PBANKA_0602700 (nucleosome assembly protein, putative) in Plasmodium berghei

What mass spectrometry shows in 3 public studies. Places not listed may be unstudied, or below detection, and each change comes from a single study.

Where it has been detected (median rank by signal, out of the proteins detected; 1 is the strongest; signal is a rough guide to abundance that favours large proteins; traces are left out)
- zygotes	no. 60 of 1200 (1 study)
- schizonts	no. 98 of 1800 (1 study)
- salivary gland (Anopheles gambiae with Plasmodium berghei)	no. 1100 of 3000 (1 study)

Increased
- Plasmodium berghei infection vs uninfected — salivary glands of adult female Anopheles gambiae mosquitoes — quantified only in P. berghei infected (n=3)